**Zea mays L-ascorbate peroxidase 2 cytosolic (ZEAMMB73_Zm00001d006056)**

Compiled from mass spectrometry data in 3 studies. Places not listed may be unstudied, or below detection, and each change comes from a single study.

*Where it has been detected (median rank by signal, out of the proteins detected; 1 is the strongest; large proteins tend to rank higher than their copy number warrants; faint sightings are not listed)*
- callus  #120 of 1400 (1 study)
- embryo  #270 of 1700 (1 study)
- leaf  #560 of 1700 (1 study)
- root  #1100 of 2200 (1 study)

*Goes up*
- callus induced in culture from immature zygotic embryos of maize Tuxpeño VS-535 vs immature zygotic embryos of maize Tuxpeño VS-535; callus induced from immature embryo (one month) vs immature embryo: 2.2× (n=3)
- callus induced in culture from mature zygotic embryos of maize Tuxpeño VS-535 vs mature zygotic embryos of maize Tuxpeño VS-535; callus induced from mature embryo (one month) vs mature embryo: 1.7× (n=3)

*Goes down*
- mature zygotic embryos of maize Tuxpeño VS-535 vs immature zygotic embryos of maize Tuxpeño VS-535; mature embryo vs immature embryo: 1.6× (n=3)